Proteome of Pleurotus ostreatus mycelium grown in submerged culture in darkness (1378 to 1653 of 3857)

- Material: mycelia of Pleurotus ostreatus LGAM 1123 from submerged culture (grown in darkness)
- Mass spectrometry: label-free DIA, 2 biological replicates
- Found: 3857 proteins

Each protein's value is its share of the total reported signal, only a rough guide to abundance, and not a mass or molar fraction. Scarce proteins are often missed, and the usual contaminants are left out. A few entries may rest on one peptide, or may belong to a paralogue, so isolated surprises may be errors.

PLEOSDRAFT_1062898 (AAA domain-containing protein) [A0A067P3E0]: 73 ppm; PLEOSDRAFT_1065190 (Adenylyl-sulfate kinase) [A0A067NJ57]: 73 ppm; PLEOSDRAFT_1113575 (Protein-S-isoprenylcysteine O-methyltransferase) [A0A067NCQ5]: 73 ppm; PLEOSDRAFT_1064750 (Ribosomal lysine N-methyltransferase 4) [A0A067NHV6]: 73 ppm; PLEOSDRAFT_1042954 (Dipeptidyl-peptidase V) [A0A067NHI5]: 73 ppm; PLEOSDRAFT_1062696 (Altered inheritance of mitochondria protein 6) [A0A067P4B4]: 72 ppm; PLEOSDRAFT_1109515 (N-terminal acetyltransferase A complex subunit nat1) [A0A067N628]: 72 ppm; PLEOSDRAFT_1078660 (Nicotinate phosphoribosyltransferase) [A0A067NC97]: 72 ppm; PLEOSDRAFT_1060409 (PCI domain-containing protein) [A0A067P9T4]: 72 ppm; PLEOSDRAFT_176268 (HECT-type E3 ubiquitin transferase) [A0A067NMB1]: 72 ppm; PLEOSDRAFT_154934 (Leuk-A4-hydro_C domain-containing protein) [A0A067NTA0]: 72 ppm; PLEOSDRAFT_1045574 (Peptidase S28) [A0A067NCD9]: 72 ppm; PLEOSDRAFT_1095043 (F-actin-capping protein subunit alpha) [A0A067NFX8]: 72 ppm; PLEOSDRAFT_1044949 (tRNA (adenine(58)-N(1))-methyltransferase catalytic subunit TRM61) [A0A067NPY9]: 72 ppm; PLEOSDRAFT_1080105 (Mannose-P-dolichol utilization defect 1 protein homolog) [A0A067NWT4]: 72 ppm; PLEOSDRAFT_1055206 (EF-hand) [A0A067NMQ9]: 72 ppm; PLEOSDRAFT_1066563 (RRM domain-containing protein) [A0A067NCA5]: 72 ppm.
PLEOSDRAFT_1094475 (DUF410-domain-containing protein) [A0A067NAP6]: 72 ppm; PLEOSDRAFT_52152 (E2 ubiquitin-conjugating enzyme) [A0A067NRB7]: 71 ppm; PLEOSDRAFT_1061882 (Glycosyltransferase family 24 protein) [A0A067P5W8]: 71 ppm; PLEOSDRAFT_1025436 (Mitochondrial ribosomal protein L27) [A0A067NKN2]: 71 ppm; PLEOSDRAFT_1060984 (Oligosaccharyl transferase subunit ost3/OST6) [A0A067PBS1]: 71 ppm; PLEOSDRAFT_1111687 (Riboflavin synthase) [A0A067NT81]: 71 ppm; PLEOSDRAFT_1043178 (M20_dimer domain-containing protein) [A0A067NRT0]: 71 ppm; PLEOSDRAFT_1074825 (U2 small nuclear ribonucleoprotein A') [A0A067P233]: 71 ppm; PLEOSDRAFT_1079134 (Thioesterase/thiol ester dehydrase-isomerase) [A0A067NJU8]: 71 ppm; PLEOSDRAFT_1089566 (Zn(2)-C6 fungal-type domain-containing protein) [A0A067NWL3]: 71 ppm; PLEOSDRAFT_29824 (Protein kinase domain-containing protein) [A0A067NI30]: 71 ppm; PLEOSDRAFT_1046510 (F-actin-capping protein subunit beta) [A0A067NJT4]: 71 ppm; PLEOSDRAFT_1036996 (Histone deacetylase) [A0A067NU41]: 71 ppm; PLEOSDRAFT_1093492 (Amidohydro-rel domain-containing protein) [A0A067NWS7]: 71 ppm; PLEOSDRAFT_1113794 (GPI anchored protein) [A0A067NBY0]: 70 ppm; PLEOSDRAFT_1075315 (Class I unconventional myosin) [A0A067P401]: 70 ppm; PLEOSDRAFT_1056797 (Negative regulator of differentiation 1) [A0A067NJV7]: 70 ppm.
PLEOSDRAFT_1039646 (Aldo/keto reductase) [A0A067NNG5]: 70 ppm; PLEOSDRAFT_24680 (USP domain-containing protein) [A0A067NUL8]: 70 ppm; LSM8 (U6 snRNA-associated Sm-like protein LSm8) [A0A067P638]: 70 ppm; PLEOSDRAFT_1111259 (PUM-HD domain-containing protein) [A0A067NR18]: 70 ppm; PLEOSDRAFT_186042 (RRM domain-containing protein) [A0A067NP04]: 70 ppm; PLEOSDRAFT_158547 (EthD domain-containing protein) [A0A067NI87]: 70 ppm; PLEOSDRAFT_42942 (RING-type domain-containing protein) [A0A067NY89]: 70 ppm; PLEOSDRAFT_49322 (Beta_elim_lyase domain-containing protein) [A0A067P3V0]: 70 ppm; PLEOSDRAFT_1069239 (SHSP domain-containing protein) [A0A067NY84]: 70 ppm; PLEOSDRAFT_174888 (Glutamate decarboxylase) [A0A067N5Q8]: 70 ppm; PLEOSDRAFT_176320 (Transcription factor) [A0A067NUY2]: 69 ppm; PLEOSDRAFT_48354 (NAD(P)-binding protein) [A0A067NZP4]: 69 ppm; PLEOSDRAFT_1075979 (Mitochondrial ribosomal protein L11) [A0A067NZY1]: 69 ppm; PLEOSDRAFT_20571 (Endothelin-converting enzyme 1) [A0A067P3R9]: 69 ppm; PLEOSDRAFT_1047754 (Ribosomal_L30 domain-containing protein) [A0A067NMG9]: 69 ppm; PLEOSDRAFT_1073905 (Ribosomal_L18e/L15P domain-containing protein) [A0A067P392]: 69 ppm; PLEOSDRAFT_1064378 (Glycoside hydrolase family 2 protein) [A0A067P120]: 69 ppm.
PLEOSDRAFT_1103521 (Calcium channel YVC1) [A0A067NN47]: 69 ppm; PLEOSDRAFT_1058647 (NmrA domain-containing protein) [A0A067N9W9]: 69 ppm; PLEOSDRAFT_1103742 (DNA replication licensing factor MCM6) [A0A067NP51]: 69 ppm; PLEOSDRAFT_1043063 (AIP3 domain-containing protein) [A0A067NTE0]: 69 ppm; PLEOSDRAFT_1061144 (Protein kinase domain-containing protein) [A0A067NC10]: 69 ppm; PLEOSDRAFT_159678 (Pkinase_fungal domain-containing protein) [A0A067NQN2]: 69 ppm; PLEOSDRAFT_1043792 (Mitogen-activated protein kinase) [A0A067NIY4]: 69 ppm; PLEOSDRAFT_21503 (Thaumatin-like protein) [A0A067PA20]: 69 ppm; PLEOSDRAFT_1087983 (GED domain-containing protein) [A0A067PDH6]: 68 ppm; PLEOSDRAFT_1047295 (Lanosterol 14-alpha-demethylase) [A0A067NK18]: 68 ppm; PLEOSDRAFT_1087855 (Replication protein A, subunit RPA32) [A0A067PAS3]: 68 ppm; PLEOSDRAFT_16419 (Transaldolase) [A0A067N361]: 68 ppm; PLEOSDRAFT_1104413 (START domain-containing protein) [A0A067NL30]: 68 ppm; PLEOSDRAFT_1079204 (DNA-directed RNA polymerase I subunit rpa49) [A0A067NIR2]: 68 ppm; PLEOSDRAFT_1112199 (UDP-glucuronate decarboxylase) [A0A067NQJ2]: 68 ppm; PLEOSDRAFT_1110438 (acidPPc domain-containing protein) [A0A067NZ18]: 68 ppm; PLEOSDRAFT_1052017 (BTB domain-containing protein) [A0A067P1P6]: 68 ppm.
PLEOSDRAFT_1051426 (Serine/threonine-protein kinase TOR) [A0A067NF03]: 68 ppm; PLEOSDRAFT_1032104 (Kinase) [A0A067PCG5]: 68 ppm; PLEOSDRAFT_19748 (Pirin) [A0A067NZA5]: 68 ppm; PLEOSDRAFT_1067796 (Prefoldin subunit 3) [A0A067NIU8]: 68 ppm; PLEOSDRAFT_1056612 (Splicing factor U2AF 23 kDa subunit) [A0A067NJM2]: 68 ppm; PLEOSDRAFT_28828 (Asparaginase) [A0A067NJ64]: 68 ppm; PLEOSDRAFT_1062961 (Ribonuclease T(2)) [A0A067P3M0]: 68 ppm; PLEOSDRAFT_1088869 (Glutaminase) [A0A067NLD0]: 68 ppm; PLEOSDRAFT_1104952 (Hydrolase_4 domain-containing protein) [A0A067NXF3]: 68 ppm; PLEOSDRAFT_1061472 (Glutamate synthase (NADH)) [A0A067PDD5]: 68 ppm; PLEOSDRAFT_1077624 (Rho-GAP domain-containing protein) [A0A067NT58]: 67 ppm; PLEOSDRAFT_1050544 (Glycoside hydrolase family 5 protein) [A0A067N236]: 67 ppm; PLEOSDRAFT_1039188 (Protein transport protein SEC22) [A0A067NLT3]: 67 ppm; PLEOSDRAFT_1051306 (NAD(P)-binding protein) [A0A067N344]: 67 ppm; PLEOSDRAFT_1100454 (Ion_trans domain-containing protein) [A0A067NVL6]: 67 ppm; PLEOSDRAFT_1084760 (Cytoplasmic protein) [A0A067NSP6]: 67 ppm; PLEOSDRAFT_1053064 (60S ribosomal export protein NMD3) [A0A067P7C0]: 67 ppm.
PLEOSDRAFT_1083150 (PUB domain-containing protein) [A0A067P0P3]: 67 ppm; PLEOSDRAFT_31445 (Aldo_ket_red domain-containing protein) [A0A067NR77]: 67 ppm; PLEOSDRAFT_1034450 (Protein prenylyltransferase) [A0A067NYG7]: 67 ppm; PLEOSDRAFT_1064535 (Ribosomal protein L13) [A0A067NP79]: 67 ppm; PLEOSDRAFT_1088417 (Maintenance of telomere capping protein 1) [A0A067P3S9]: 67 ppm; PLEOSDRAFT_1036579 (Dihydrolipoamide acetyltransferase component of pyruvate dehydrogenase complex) [A0A067NT79]: 67 ppm; PLEOSDRAFT_1045054 (NFACT-R_1 domain-containing protein) [A0A067NET1]: 67 ppm; PLEOSDRAFT_1087941 (LigB domain-containing protein) [A0A067P3F7]: 67 ppm; PLEOSDRAFT_158901 (F-box domain-containing protein) [A0A067NH15]: 67 ppm; PLEOSDRAFT_1050854 (Ribosomal_S10 domain-containing protein) [A0A067NG04]: 67 ppm; PLEOSDRAFT_1037108 (Scavenger mRNA decapping enzyme) [A0A067P367]: 67 ppm; PLEOSDRAFT_1048995 (Hydrolase_4 domain-containing protein) [A0A067N5F7]: 67 ppm; PLEOSDRAFT_1087857 (Histone H1) [A0A067NZM7]: 67 ppm; PLEOSDRAFT_172414 (Protein kinase domain-containing protein) [A0A067NZI0]: 67 ppm; PLEOSDRAFT_1111327 (Nuclear protein localization protein 4) [A0A067NQX1]: 66 ppm; PLEOSDRAFT_1079138 (Amine oxidase) [A0A067NJV2]: 66 ppm; PLEOSDRAFT_1066023 (Dihydroorotate dehydrogenase (quinone), mitochondrial) [A0A067NFT2]: 66 ppm.
PLEOSDRAFT_1111282 (Ser-Thr histidine kinase) [A0A067NTS4]: 66 ppm; PLEOSDRAFT_1073757 (E3 ubiquitin-protein ligase) [A0A067PAT1]: 66 ppm; NDUFA6 (NDUFA6, NADH-ubiquinone oxidoreductase 14.8 kDa) [A0A067NKS2]: 66 ppm; PLEOSDRAFT_1040351 (Carboxylic ester hydrolase) [A0A067NZ51]: 66 ppm; PLEOSDRAFT_1024283 (Regulator of volume decrease after cellular swelling-domain-containing protein) [A0A067NKD7]: 66 ppm; PLEOSDRAFT_1060638 (GDP-L-fucose synthase) [A0A067PAN8]: 66 ppm; PLEOSDRAFT_1038696 (Aminotran_1_2 domain-containing protein) [A0A067NPT1]: 66 ppm; PLEOSDRAFT_1062997 (VWFA domain-containing protein) [A0A067NNC1]: 66 ppm; PLEOSDRAFT_172939 (SAC domain-containing protein) [A0A067P3L4]: 66 ppm; PLEOSDRAFT_1078816 (Carboxylic ester hydrolase) [A0A067NL60]: 66 ppm; PLEOSDRAFT_1088978 (DUF962-domain-containing protein) [A0A067NM94]: 65 ppm; PLEOSDRAFT_1062732 (Phox-like protein) [A0A067P4F7]: 65 ppm; PLEOSDRAFT_33052 (Phosphoglycerate mutase-like protein) [A0A067NBP0]: 65 ppm; PLEOSDRAFT_171081 (DUF1708 domain-containing protein) [A0A067NIT2]: 65 ppm; PLEOSDRAFT_1093646 (PHD-type domain-containing protein) [A0A067NEU9]: 65 ppm; PLEOSDRAFT_1089793 (F-box domain-containing protein) [A0A067NHU2]: 65 ppm; PLEOSDRAFT_1057122 (Glycoside hydrolase family 79 protein) [A0A067NFG8]: 65 ppm.
PLEOSDRAFT_173550 (Methylcrotonoyl-CoA carboxylase) [A0A067NRA0]: 65 ppm; PLEOSDRAFT_1075551 (Ca2+-binding EF-hand superfamily protein) [A0A067NWX7]: 65 ppm; PLEOSDRAFT_1079844 (Non-specific serine/threonine protein kinase) [A0A067N3I4]: 64 ppm; NDUFA5 (NDUFA5 subunit of NADH ubiquinone oxidoreductase) [A0A067NS03]: 64 ppm; PLEOSDRAFT_1048990 (FAD-binding PCMH-type domain-containing protein) [A0A067NHA8]: 64 ppm; PLEOSDRAFT_1061244 (Uncharacterized protein) [A0A067NZV0]: 64 ppm; PLEOSDRAFT_1056697 (N-acetylglucosamine-6-phosphate deacetylase) [A0A067NMH0]: 64 ppm; PLEOSDRAFT_1101116 (Peptidase A1 domain-containing protein) [A0A067NPU9]: 64 ppm; PLEOSDRAFT_1078804 (Casein kinase II subunit beta) [A0A067N9U5]: 64 ppm; PLEOSDRAFT_1107639 (Peroxisomal enoyl-CoA-hydratase) [A0A067NM90]: 64 ppm; PLEOSDRAFT_159193 (Class E vacuolar protein-sorting machinery protein HSE1) [A0A067NTG0]: 64 ppm; PLEOSDRAFT_1059697 (Related to DNA damage-responsive protein 48) [A0A067NHB7]: 64 ppm; PLEOSDRAFT_1107749 (N-acetyltransferase domain-containing protein) [A0A067NML0]: 64 ppm; BNA1 (3-hydroxyanthranilate 3,4-dioxygenase) [A0A067N4U9]: 64 ppm; PLEOSDRAFT_1043238 (Helicase C-terminal domain-containing protein) [A0A067NFF0]: 64 ppm; PLEOSDRAFT_22852 (6PF2K domain-containing protein) [A0A067P648]: 64 ppm; PLEOSDRAFT_176003 (Zn(2)-C6 fungal-type domain-containing protein) [A0A067NMF1]: 64 ppm.
PLEOSDRAFT_1107944 (Carboxylic ester hydrolase) [A0A067NAF9]: 64 ppm; PLEOSDRAFT_1073446 (Adenylosuccinate synthetase) [A0A067NYI3]: 64 ppm; PLEOSDRAFT_156867 (S-adenosyl-L-methionine-dependent methyltransferase) [A0A067NM25]: 64 ppm; PLEOSDRAFT_46913 (Putative NDE2, mitochondrial external NADH dehydrogenase) [A0A067NIE4]: 64 ppm; PLEOSDRAFT_1091347 (Signal recognition particle 54 kDa protein) [A0A067P1N5]: 64 ppm; PLEOSDRAFT_41141 (RNA ligase (ATP)) [A0A067NAH2]: 64 ppm; PLEOSDRAFT_27635 (Phosphoribosylaminoimidazole carboxylase) [A0A067NL99]: 64 ppm; PLEOSDRAFT_1095483 (Aa_trans domain-containing protein) [A0A067PB07]: 64 ppm; PLEOSDRAFT_1065637 (Glycoside hydrolase family 31 protein) [A0A067NXR5]: 63 ppm; PLEOSDRAFT_1059203 (3Beta_HSD domain-containing protein) [A0A067N861]: 63 ppm; PLEOSDRAFT_1088934 (Sod_Fe_C domain-containing protein) [A0A067NPK5]: 63 ppm; PLEOSDRAFT_1090480 (Amino acid permease) [A0A067NMM0]: 63 ppm; PLEOSDRAFT_1066801 (Dihydroxy-acid dehydratase) [A0A067ND08]: 63 ppm; PLEOSDRAFT_1064190 (Casein kinase II subunit beta) [A0A067NNC2]: 63 ppm; PLEOSDRAFT_1073041 (DUF6533 domain-containing protein) [A0A067N538]: 63 ppm; PLEOSDRAFT_1061475 (WD_REPEATS_REGION domain-containing protein) [A0A067PBV1]: 63 ppm; PLEOSDRAFT_1077679 (Kinase-like protein) [A0A067NS08]: 63 ppm.
PLEOSDRAFT_1064366 (HTH APSES-type domain-containing protein) [A0A067NFM3]: 63 ppm; PLEOSDRAFT_1107143 (Non-specific serine/threonine protein kinase) [A0A067NB75]: 63 ppm; PLEOSDRAFT_1038450 (Cytochrome c oxidase assembly factor 3) [A0A067NRK6]: 63 ppm; PLEOSDRAFT_1044117 (Aspartate kinase) [A0A067NIB0]: 63 ppm; PLEOSDRAFT_1075361 (Bax inhibitor family protein) [A0A067NTD6]: 63 ppm; PLEOSDRAFT_1087553 (GMC_OxRdtase_N domain-containing protein) [A0A067NXW0]: 63 ppm; PLEOSDRAFT_1094745 (NEDD8-activating enzyme E1 regulatory subunit) [A0A067NGA5]: 62 ppm; PLEOSDRAFT_1060652 (MICOS complex subunit MIC10) [A0A067NYJ5]: 62 ppm; PLEOSDRAFT_38169 (Vesicle-fusing ATPase) [A0A067NPD0]: 62 ppm; PLEOSDRAFT_1112872 (Threonine dehydratase) [A0A067NM83]: 62 ppm; PLEOSDRAFT_1097836 (MPN domain-containing protein) [A0A067NL09]: 62 ppm; PLEOSDRAFT_1062557 (CBS-domain-containing protein) [A0A067NU60]: 62 ppm; PLEOSDRAFT_1111462 (50S ribosomal protein L17) [A0A067NUL4]: 62 ppm; PLEOSDRAFT_1065027 (Ribosomal protein S9/S16) [A0A067NIK0]: 62 ppm; PLEOSDRAFT_1087812 (CTP_transf_like domain-containing protein) [A0A067PAI6]: 62 ppm; PLEOSDRAFT_1056728 (L-lactate dehydrogenase (Cytochrome)) [A0A067NVV7]: 62 ppm; PLEOSDRAFT_1093748 (Dolichyl-phosphate-mannose--protein mannosyltransferase) [A0A067NFL9]: 62 ppm.
PLEOSDRAFT_1060369 (Carboxylic ester hydrolase) [A0A067NXE9]: 62 ppm; LSM3 (U6 snRNA-associated Sm-like protein LSm3) [A0A067NMZ4]: 62 ppm; PLEOSDRAFT_1114674 (Guanine nucleotide-binding protein alpha-3 subunit) [A0A067NF44]: 62 ppm; PLEOSDRAFT_1032744 (IGR domain-containing protein) [A0A067PD24]: 62 ppm; PLEOSDRAFT_1038017 (COP9 signalosome complex subunit 4) [A0A067NMY0]: 62 ppm; PLEOSDRAFT_1034320 (ARM repeat-containing protein) [A0A067NXL9]: 62 ppm; PLEOSDRAFT_1041203 (Mitochondrial carrier protein) [A0A067NVF5]: 62 ppm; PLEOSDRAFT_36220 (Alpha-aminoadipate reductase) [A0A067N573]: 61 ppm; PLEOSDRAFT_1033366 (Pyrroline-5-carboxylate reductase) [A0A067P9T8]: 61 ppm; PLEOSDRAFT_1091820 (Glycosyltransferase family 20 protein) [A0A067NUJ5]: 61 ppm; PLEOSDRAFT_1090642 (PP28 domain-containing protein) [A0A067N838]: 61 ppm; PLEOSDRAFT_1094772 (MAPEG family protein) [A0A067N5W2]: 61 ppm; PLEOSDRAFT_1104949 (P-loop containing nucleoside triphosphate hydrolase protein) [A0A067NJP0]: 61 ppm; PLEOSDRAFT_1110641 (Histone H1) [A0A067NZT0]: 61 ppm; PLEOSDRAFT_1055122 (Nop domain-containing protein) [A0A067NMI9]: 61 ppm; PLEOSDRAFT_1060777 (Fe2OG dioxygenase domain-containing protein) [A0A067P9I3]: 61 ppm; PLEOSDRAFT_1063590 (MIF4G like-domain-containing protein) [A0A067NZ14]: 61 ppm.
PLEOSDRAFT_1098946 (Transcription elongation factor SPT5) [A0A067NY16]: 61 ppm; PLEOSDRAFT_1102474 (Uncharacterized protein) [A0A067N2U6]: 61 ppm; PLEOSDRAFT_1104337 (U6 snRNA-associated Sm-like protein LSm2) [A0A067NKU9]: 61 ppm; PLEOSDRAFT_1064819 (Acetoacetate-CoA ligase) [A0A067NV45]: 60 ppm; PLEOSDRAFT_1087490 (4HBT domain-containing protein) [A0A067P7R9]: 60 ppm; PLEOSDRAFT_1092916 (DUF2052 domain-containing protein) [A0A067NMJ6]: 60 ppm; PLEOSDRAFT_1065763 (Aminotran_5 domain-containing protein) [A0A067NHC0]: 60 ppm; PLEOSDRAFT_1062068 (GOLD domain-containing protein) [A0A067NVR1]: 60 ppm; PLEOSDRAFT_1031902 (Mannosyl-oligosaccharide glucosidase) [A0A067PCI3]: 60 ppm; PLEOSDRAFT_1063669 (DUF1682-domain-containing protein) [A0A067NZ94]: 60 ppm; PLEOSDRAFT_152177 (Stress-response A/B barrel domain-containing protein) [A0A067PEA1]: 60 ppm; PLEOSDRAFT_1067647 (DUF1692-domain-containing protein) [A0A067NMV2]: 60 ppm; PLEOSDRAFT_42664 (Histone H2B) [A0A067NZ73]: 60 ppm; PLEOSDRAFT_38388 (RNA helicase) [A0A067NRK0]: 60 ppm; PLEOSDRAFT_173458 (Mago-bind domain-containing protein) [A0A067NQF5]: 60 ppm; PLEOSDRAFT_1109025 (Cytochrome P450) [A0A067N6D4]: 60 ppm; PLEOSDRAFT_1094603 (Autophagy-related protein 1) [A0A067NJS3]: 60 ppm.
PLEOSDRAFT_46057 (NudC domain-containing protein 1) [A0A067NP08]: 60 ppm; PLEOSDRAFT_1099587 (PALP domain-containing protein) [A0A067NZY0]: 60 ppm; PLEOSDRAFT_1093765 (PALP domain-containing protein) [A0A067NF79]: 60 ppm; PLEOSDRAFT_1093077 (Poly(A) polymerase) [A0A067NNI6]: 60 ppm; PLEOSDRAFT_1113316 (Hypoxanthine-guanine phosphoribosyltransferase) [A0A067NG49]: 60 ppm; PLEOSDRAFT_1064990 (Carbamoyl-phosphate synthase (glutamine-hydrolyzing)) [A0A067NIH2]: 60 ppm; PLEOSDRAFT_1113776 (Methionine aminopeptidase 2) [A0A067NLD6]: 60 ppm; PLEOSDRAFT_1043832 (Histone H2A) [A0A067P7W0]: 60 ppm; PLEOSDRAFT_30170 (UPF0662 protein) [A0A067NGF2]: 59 ppm; PLEOSDRAFT_1049840 (Protein kinase domain-containing protein) [A0A067N4Y4]: 59 ppm; PLEOSDRAFT_1009246 (Metal ABC transporter permease) [A0A067NIV0]: 59 ppm; PLEOSDRAFT_1079493 (ATP-dependent RNA helicase DOB1) [A0A067N5T0]: 59 ppm; PLEOSDRAFT_1073785 (Anthranilate synthase) [A0A067P2V2]: 59 ppm; PLEOSDRAFT_1053052 (UBC core domain-containing protein) [A0A067P7A1]: 59 ppm; PLEOSDRAFT_1054738 (Succinate dehydrogenase assembly factor 3) [A0A067NP27]: 59 ppm; PLEOSDRAFT_1037599 (CBS-domain-containing protein) [A0A067NS32]: 59 ppm; PLEOSDRAFT_1059520 (Pkinase-domain-containing protein) [A0A067N5R0]: 59 ppm.
PLEOSDRAFT_1077055 (Carbohydrate esterase family 9 protein) [A0A067NVB5]: 59 ppm; PLEOSDRAFT_1063034 (Ig-like_bact domain-containing protein) [A0A067NT46]: 59 ppm; PLEOSDRAFT_1092786 (Chromatin-remodeling ATPase INO80) [A0A067NY09]: 59 ppm; PLEOSDRAFT_1050814 (RNA helicase) [A0A067N704]: 59 ppm; PLEOSDRAFT_1065310 (Protein CBP3, mitochondrial) [A0A067NWJ1]: 59 ppm; PLEOSDRAFT_1111174 (Protein BCP1) [A0A067P0Z4]: 59 ppm; PLEOSDRAFT_1040156 (mRNA 3'-end-processing protein RNA14) [A0A067NNX2]: 59 ppm; PLEOSDRAFT_45648 (CBM_19 domain-containing protein) [A0A067NIA4]: 59 ppm; PLEOSDRAFT_1091569 (Protein kinase domain-containing protein) [A0A067PCJ7]: 59 ppm; PLEOSDRAFT_1087304 (Dipeptidyl-peptidase V) [A0A067NG95]: 59 ppm; PLEOSDRAFT_1074377 (Nup96 domain-containing protein) [A0A067NVP2]: 59 ppm; PLEOSDRAFT_1065218 (Queuosine salvage protein) [A0A067NLM0]: 58 ppm; PLEOSDRAFT_1085165 (Nas2_N domain-containing protein) [A0A067NQ54]: 58 ppm; PLEOSDRAFT_1056503 (Multifunctional tryptophan biosynthesis protein) [A0A067NLU8]: 58 ppm; PLEOSDRAFT_1093620 (ULP_PROTEASE domain-containing protein) [A0A067NKL7]: 58 ppm; PLEOSDRAFT_1032418 (Endonuclease) [A0A067P0A6]: 58 ppm; PLEOSDRAFT_1065976 (Kinase-like protein) [A0A067NFM9]: 58 ppm.
PLEOSDRAFT_172359 (Pre-mRNA-splicing factor CEF1) [A0A067P348]: 58 ppm; PLEOSDRAFT_61374 (UBC core domain-containing protein) [A0A067NZA6]: 58 ppm; PLEOSDRAFT_1113824 (Mevalonate kinase) [A0A067NLN7]: 58 ppm; PLEOSDRAFT_1056572 (Ribosomal protein S6) [A0A067NV96]: 58 ppm; PLEOSDRAFT_1062548 (Ras protein) [A0A067NU51]: 58 ppm; PLEOSDRAFT_1038699 (Protein DOM34 homolog) [A0A067NN84]: 58 ppm; PLEOSDRAFT_1090454 (Protein phosphatase methylesterase 1) [A0A067NCW3]: 58 ppm; SDH4 (Succinate dehydrogenase [ubiquinone] cytochrome b small subunit) [A0A067NJ38]: 58 ppm; PLEOSDRAFT_1058940 (Glycosyltransferase family 20 protein) [A0A067N730]: 58 ppm; PLEOSDRAFT_1075193 (Cell polarity protein) [A0A067NSD1]: 58 ppm; PLEOSDRAFT_1091186 (1,3-beta-glucan synthase) [A0A067P8J0]: 58 ppm; PLEOSDRAFT_1100467 (Sec20-domain-containing protein) [A0A067NV53]: 58 ppm; PLEOSDRAFT_1090971 (Phospholipase C/P1 nuclease domain-containing protein) [A0A067NEA8]: 58 ppm; PLEOSDRAFT_23722 (Signal recognition particle subunit SRP68) [A0A067NTL0]: 57 ppm; PLEOSDRAFT_31764 (Ribosome biogenesis protein C8F11.04) [A0A067NBU1]: 57 ppm; PLEOSDRAFT_174877 (COP9 signalosome complex subunit 3) [A0A067N2Z1]: 57 ppm; PLEOSDRAFT_1081924 (COP9 signalosome complex subunit 6) [A0A067NRD5]: 57 ppm.
PLEOSDRAFT_1062628 (Fcf1-domain-containing protein) [A0A067P2I3]: 57 ppm; PLEOSDRAFT_1064331 (Arf-GAP domain-containing protein) [A0A067NN69]: 57 ppm; PLEOSDRAFT_1034910 (Malate dehydrogenase) [A0A067NUZ5]: 57 ppm; PLEOSDRAFT_1024841 (Putative_PNPOx domain-containing protein) [A0A067NGE7]: 57 ppm; PLEOSDRAFT_1112037 (Actin cytoskeleton-regulatory complex protein SLA1) [A0A067NLN9]: 57 ppm; PLEOSDRAFT_1087846 (Dihydrodipicolinate synthetase) [A0A067PC87]: 57 ppm; PLEOSDRAFT_1091974 (Protein-serine/threonine kinase) [A0A067P8D8]: 57 ppm; PLEOSDRAFT_1103213 (Two-component sensor histidine kinase) [A0A067NQ90]: 57 ppm; PLEOSDRAFT_36027 (Oxysterol-binding protein) [A0A067N3S8]: 57 ppm; PLEOSDRAFT_1062901 (CN hydrolase domain-containing protein) [A0A067NS80]: 57 ppm; PLEOSDRAFT_1054570 (VASt domain-containing protein) [A0A067P523]: 57 ppm; PLEOSDRAFT_1077398 (Pyridoxal kinase) [A0A067NS22]: 57 ppm; PLEOSDRAFT_1111942 (Calcineurin subunit B) [A0A067NLH9]: 56 ppm; PLEOSDRAFT_1084325 (Mac domain-containing protein) [A0A067NF13]: 56 ppm; PLEOSDRAFT_1068398 (EF-hand) [A0A067NI04]: 56 ppm; PLEOSDRAFT_1105014 (Peptidase S28) [A0A067NMZ3]: 56 ppm; PLEOSDRAFT_1080674 (GS catalytic domain-containing protein) [A0A067PC20]: 56 ppm.
PLEOSDRAFT_1041165 (DNA topoisomerase I) [A0A067NJA6]: 56 ppm; PLEOSDRAFT_1076723 (2-hydroxyacid dehydrogenase) [A0A067NU20]: 56 ppm; PLEOSDRAFT_1068067 (Glycoside hydrolase family 79 protein) [A0A067NJ20]: 56 ppm; PLEOSDRAFT_42791 (Glycoside hydrolase family 5 protein) [A0A067PB50]: 56 ppm.